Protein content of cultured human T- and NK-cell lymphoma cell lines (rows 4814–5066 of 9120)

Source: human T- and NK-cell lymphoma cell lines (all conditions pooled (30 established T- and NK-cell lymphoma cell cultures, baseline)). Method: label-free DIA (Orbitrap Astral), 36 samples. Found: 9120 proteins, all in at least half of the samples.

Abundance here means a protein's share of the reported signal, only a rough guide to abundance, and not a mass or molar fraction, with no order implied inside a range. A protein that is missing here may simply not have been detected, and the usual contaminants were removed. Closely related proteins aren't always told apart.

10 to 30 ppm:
- ABI gene family member 3 (ABI3)
- Activator of basal transcription 1 (ABT1)
- Acyl-CoA dehydrogenase family member 10 (ACAD10)
- Lysosomal acid phosphatase (ACP2)
- Actin maturation protease (ACTMAP)
- Actin-related protein 5 (ACTR5)
- Actin-related protein 8 (ACTR8)
- A disintegrin and metalloproteinase with thrombospondin motifs 1 (ADAMTS1)
- Adenylate cyclase type 4 (ADCY4)
- Ferroptosis suppressor protein 1 (AIFM2)
- AFG2-interacting ribosome maturation factor (AIRIM)
- Aldehyde dehydrogenase, mitochondrial (ALDH2)
- Alpha-ketoglutarate-dependent dioxygenase alkB homolog 4 (ALKBH4)
- Activating molecule in BECN1-regulated autophagy protein 1 (AMBRA1)
- S-adenosylmethionine decarboxylase proenzyme (AMD1)
- Archaemetzincin-2 (AMZ2)
- Anthrax toxin receptor 2 (ANTXR2)
- Annexin A3 (ANXA3)
- AP-3 complex subunit mu-2 (AP3M2)
- AP-5 complex subunit zeta-1 (AP5Z1)
- Cotranscriptional regulator ARB2A (ARB2A)
- Rho GTPase-activating protein 9 (ARHGAP9)
- Beta-arrestin-1 (ARRB1)
- Cysteine protease ATG4A (ATG4A)
- Atrophin-1 (ATN1)
- ATP synthase peripheral stalk subunit b, mitochondrial (ATP5PB)
- Transcriptional regulator ATRX (ATRX)
- Beta-1,3-glucosyltransferase (B3GLCT)
- HMG box transcription factor BBX (BBX)
- Branched-chain alpha-ketoacid dehydrogenase kinase (BCKDK)
- Class E basic helix-loop-helix protein 40 (BHLHE40)
- Protein bicaudal D homolog 1 (BICD1)
- Biogenesis of lysosome-related organelles complex 1 subunit 4 (BLOC1S4)
- Breast cancer type 1 susceptibility protein (BRCA1)
- Uncharacterized protein C14orf119 (C14orf119)
- Uncharacterized protein C15orf39 (C15orf39)
- UPF0538 protein C2orf76 (C2orf76)
- 3-oxoacyl-[acyl-carrier-protein] reductase (CBR4)
- Coiled-coil domain-containing protein 137 (CCDC137)
- C-C motif chemokine 5 (CCL5)
- Cyclin-D1-binding protein 1 (CCNDBP1)
- Codanin-1 (CDAN1)
- Anaphase-promoting complex subunit CDC26 (CDC26)
- Chromodomain Y-like protein (CDYL)
- Centromere-associated protein E (CENPE)
- Centromere protein F (CENPF)
- Centrosomal protein of 131 kDa (CEP131)
- Centrosomal protein of 76 kDa (CEP76)
- Coiled-coil-helix-coiled-coil-helix domain-containing protein 10, mitochondrial (CHCHD10)
- Calcineurin B homologous protein 1 (CHP1)
- Carbohydrate sulfotransferase 14 (CHST14)
- Protein canopy homolog 4 (CNPY4)
- Centriolin (CNTRL)
- Cytochrome c oxidase subunit 7B, mitochondrial (COX7B)
- Cysteine-rich PDZ-binding protein (CRIPT)
- Pro-cathepsin H (CTSH)
- Cytochrome b5 (CYB5A)
- Ubiquitin carboxyl-terminal hydrolase CYLD (CYLD)
- Cytohesin-4 (CYTH4)
- Lipoamide acyltransferase component of branched-chain alpha-keto acid dehydrogenase complex, mitochondrial (DBT)
- DDB1- and CUL4-associated factor 5 (DCAF5)
- DDB1- and CUL4-associated factor 6 (DCAF6)
- Triacylglycerol hydrolase DDHD2 (DDHD2)
- ATP-dependent RNA helicase DDX51 (DDX51)
- Deubiquitinase DESI2 (DESI2)
- Aspartyl aminopeptidase (DNPEP)
- Protein DPCD (DPCD)
- Etoposide-induced protein 2.4 homolog (EI24)
- ELMO domain-containing protein 2 (ELMOD2)
- ER membrane protein complex subunit 2 (EMC2)
- E1A-binding protein p400 (EP400)
- Epoxide hydrolase 1 (EPHX1)
- Endoplasmic reticulum-Golgi intermediate compartment protein 2 (ERGIC2)
- Glutamate-rich protein 1 (ERICH1)
- Gastrotropin (FABP6)
- Serine protease FAM111A (FAM111A)
- Constitutive coactivator of peroxisome proliferator-activated receptor gamma (FAM120B)
- Protein FAM177A1 (FAM177A1)
- Glycosaminoglycan xylosylkinase (FAM20B)
- Protein FAM32A (FAM32A)
- Fatty acyl-CoA reductase 1 (FAR1)
- F-box/LRR-repeat protein 6 (FBXL6)
- F-box only protein 28 (FBXO28)
- F-box only protein 38 (FBXO38)
- F-box only protein 4 (FBXO4)
- F-box/SPRY domain-containing protein 1 (FBXO45)
- FGFR1 oncogene partner 2 (FGFR1OP2)
- Folliculin (FLCN)
- Forkhead box protein J3 (FOXJ3)
- Tissue alpha-L-fucosidase (FUCA1)
- Glucose-6-phosphatase 3 (G6PC3)
- Galactose-1-phosphate uridylyltransferase (GALT)
- Gem-associated protein 7 (GEMIN7)
- Glutathione hydrolase 1 proenzyme (GGT1)
- Glycerol kinase (GK)
- GEM-interacting protein (GMIP)
- Guanine nucleotide-binding protein subunit alpha-11 (GNA11)
- GON-4-like protein (GON4L)
- Golgi SNAP receptor complex member 1 (GOSR1)
- Golgi SNAP receptor complex member 2 (GOSR2)
- GPN-loop GTPase 3 (GPN3)
- G protein-regulated inducer of neurite outgrowth 1 (GPRIN1)
- Glucoside xylosyltransferase 1 (GXYLT1)
- Guanosine-3',5'-bis(diphosphate) 3'-pyrophosphohydrolase MESH1 (HDDC3)
- E3 ISG15--protein ligase HERC5 (HERC5)
- Protein-S-isoprenylcysteine O-methyltransferase (ICMT)
- Inhibitor of nuclear factor kappa-B kinase-interacting protein (IKBIP)
- Pro-interleukin-16 (IL16)
- L-amino-acid oxidase (IL4I1)
- Inverted formin-2 (INF2)
- Iron-sulfur cluster assembly 1 homolog, mitochondrial (ISCA1)
- E3 ubiquitin-protein ligase Itchy homolog (ITCH)
- Integrin beta-2 (ITGB2)
- Janus kinase and microtubule-interacting protein 1 (JAKMIP1)
- Kelch repeat and BTB domain-containing protein 4 (KBTBD4)
- Kelch repeat and BTB domain-containing protein 8 (KBTBD8)
- BTB/POZ domain-containing protein KCTD9 (KCTD9)
- Kinesin-like protein KIF21B (KIF21B)
- Kinesin-like protein KIF3B (KIF3B)
- Kinesin-like protein KIF7 (KIF7)
- Kinesin-associated protein 3 (KIFAP3)
- Histone-lysine N-methyltransferase 2A (KMT2A)
- Ragulator complex protein LAMTOR4 (LAMTOR4)
- LEM domain-containing protein 2 (LEMD2)
- Leukocyte receptor cluster member 1 (LENG1)
- Leukocyte receptor cluster member 8 (LENG8)
- Lethal(2) giant larvae protein homolog 1 (LLGL1)
- Lon protease homolog 2, peroxisomal (LONP2)
- Leucine-rich repeat and calponin homology domain-containing protein 4 (LRCH4)
- Leucine-rich repeat-containing protein 7 (LRRC7)
- Leucine zipper protein 1 (LUZP1)
- Microspherule protein 1 (MCRS1)
- Mediator of RNA polymerase II transcription subunit 18 (MED18)
- Mediator of RNA polymerase II transcription subunit 26 (MED26)
- Mitotic deacetylase-associated SANT domain protein (MIDEAS)
- Mitochondrial dynamics protein MIEF1 (MIEF1)
- Molybdenum cofactor sulfurase (MOCOS)
- Large ribosomal subunit protein mL51 (MRPL51)
- Small ribosomal subunit protein bS18m (MRPS18C)
- Small ribosomal subunit protein bS21m (MRPS21)
- Transcription termination factor 4, mitochondrial (MTERF4)
- Glutamine-dependent NAD(+) synthetase (NADSYN1)
- N-acylneuraminate-9-phosphatase (NANP)
- Nuclear prelamin A recognition factor (NARF)
- NBAS subunit of NRZ tethering complex (NBAS)
- Nuclear receptor coactivator 3 (NCOA3)
- NADPH-dependent diflavin oxidoreductase 1 (NDOR1)
- Nucleoside diphosphate kinase 6 (NME6)
- 7-methylguanosine phosphate-specific 5'-nucleotidase (NT5C3B)
- U8 snoRNA-decapping enzyme (NUDT16)
- Obscurin (OBSCN)
- Oxidoreductase NAD-binding domain-containing protein 1 (OXNAD1)
- Poly(A) polymerase gamma (PAPOLG)
- Protein mono-ADP-ribosyltransferase PARP10 (PARP10)
- Protein mono-ADP-ribosyltransferase PARP12 (PARP12)
- PAS domain-containing serine/threonine-protein kinase (PASK)
- All trans-polyprenyl-diphosphate synthase PDSS1 (PDSS1)
- All trans-polyprenyl-diphosphate synthase PDSS2 (PDSS2)
- Profilin-2 (PFN2)
- Lysine-specific demethylase PHF2 (PHF2)
- Phosphatidylinositol 4-kinase type 2-alpha (PI4K2A)
- E3 SUMO-protein ligase PIAS4 (PIAS4)
- Phosphatidylinositol 4,5-bisphosphate 3-kinase catalytic subunit gamma isoform (PIK3CG)
- Lysosomal phospholipase A and acyltransferase (PLA2G15)
- Pleckstrin homology domain-containing family A member 2 (PLEKHA2)
- Pleckstrin homology domain-containing family F member 2 (PLEKHF2)
- DNA-directed RNA polymerase III subunit RPC6 (POLR3F)
- Neurabin-1 (PPP1R9A)
- Neurabin-2 (PPP1R9B)
- Serine/threonine-protein phosphatase 2A 55 kDa regulatory subunit B delta isoform (PPP2R2D)
- Phosphatidylinositol 3,4,5-trisphosphate-dependent Rac exchanger 2 protein (PREX2)
- Protein kinase C alpha type (PRKCA)
- Proline-rich protein 11 (PRR11)
- PX domain-containing protein kinase-like protein (PXK)
- Apoptosis-associated speck-like protein containing a CARD (PYCARD)
- R3H and coiled-coil domain-containing protein 1 (R3HCC1)
- R3H domain-containing protein 1 (R3HDM1)
- Ras-related protein Rab-30 (RAB30)
- Ras-related protein Rab-8B (RAB8B)
- Rab-like protein 2B (RABL2B)
- DNA repair and recombination protein RAD54B (RAD54B)
- Retinoic acid-induced protein 1 (RAI1)
- Ras GTPase-activating protein 1 (RASA1)
- Probable RNA-binding protein 19 (RBM19)
- Roquin-1 (RC3H1)
- ATP-dependent DNA helicase Q5 (RECQL5)
- Arginine-glutamic acid dipeptide repeats protein (RERE)
- Riboflavin kinase (RFK)
- RecQ-mediated genome instability protein 1 (RMI1)
- E3 ubiquitin-protein ligase RNF5 (RNF5)
- RING-box protein 2 (RNF7)
- Active regulator of SIRT1 (RPS19BP1)
- Ras-related protein R-Ras2 (RRAS2)
- Ribosomal RNA-processing protein 8 (RRP8)
- Probable ribosome biogenesis protein RLP24 (RSL24D1)
- RUS family member 1 (RUSF1)
- RING1 and YY1-binding protein (RYBP)
- Protein SCO1 homolog, mitochondrial (SCO1)
- Protein adenylyltransferase SelO, mitochondrial (SELENOO)
- Sentrin-specific protease 3 (SENP3)
- Septin-10 (SEPTIN10)
- Serine incorporator 1 (SERINC1)
- Suppressor of IKBKE 1 (SIKE1)
- Solute carrier family 12 member 2 (SLC12A2)
- ADP/ATP translocase 1 (SLC25A4)
- ADP/ATP translocase 3 (SLC25A6)
- Sodium-dependent multivitamin transporter (SLC5A6)
- SWI/SNF-related matrix-associated actin-dependent regulator of chromatin subfamily A-like protein 1 (SMARCAL1)
- Sorting nexin-18 (SNX18)
- Spatacsin (SPG11)
- Switch-associated protein 70 (SWAP70)
- Transcription initiation factor TFIID subunit 2 (TAF2)
- Protein TANC2 (TANC2)
- TBC1 domain family member 10B (TBC1D10B)
- TBC1 domain family member 17 (TBC1D17)
- TBC1 domain family member 23 (TBC1D23)
- TBC1 domain family member 8B (TBC1D8B)
- Tudor domain-containing protein 3 (TDRD3)
- Teneurin-2 (TENM2)
- Transforming growth factor-beta receptor-associated protein 1 (TGFBRAP1)
- Trans-Golgi network integral membrane protein 2 (TGOLN2)
- TLE family member 5 (TLE5)
- Serine/threonine-protein kinase tousled-like 1 (TLK1)
- Transmembrane protein 106B (TMEM106B)
- Transmembrane protein 263 (TMEM263)
- Torsin-1B (TOR1B)
- Tumor protein p73 (TP73)
- Tripartite motif-containing protein 5 (TRIM5)
- tRNA methyltransferase 10 homolog A (TRMT10A)
- tRNA:m(4)X modification enzyme TRM13 homolog (TRMT13)
- TSC22 domain family protein 2 (TSC22D2)
- Tetratricopeptide repeat protein 33 (TTC33)
- Ubiquitin-conjugating enzyme E2 E3 (UBE2E3)
- Serine/threonine-protein kinase ULK3 (ULK3)
- Cytochrome b-c1 complex subunit 7 (UQCRB)
- Ubiquitin carboxyl-terminal hydrolase 1 (USP1)
- Ubiquitin carboxyl-terminal hydrolase 32 (USP32)
- Ubiquitin carboxyl-terminal hydrolase 38 (USP38)
- rRNA-processing protein UTP23 homolog (UTP23)
- Serine/threonine-protein kinase VRK3 (VRK3)
- WD repeat domain phosphoinositide-interacting protein 2 (WIPI2)
- Protein Wiz (WIZ)
- Telomerase Cajal body protein 1 (WRAP53)
- Transcriptional repressor protein YY1 (YY1)
- E3 SUMO-protein ligase ZBED1 (ZBED1)
- Zinc finger CCHC domain-containing protein 17 (ZCCHC17)
- Palmitoyltransferase ZDHHC13 (ZDHHC13)
- Palmitoyltransferase ZDHHC20 (ZDHHC20)
- Zinc finger C3H1 domain-containing protein (ZFC3H1)
- Zinc finger protein with KRAB and SCAN domains 1 (ZKSCAN1)
- Zinc finger protein 318 (ZNF318)
- Zinc finger protein 430 (ZNF430)
- Zinc finger protein 577 (ZNF577)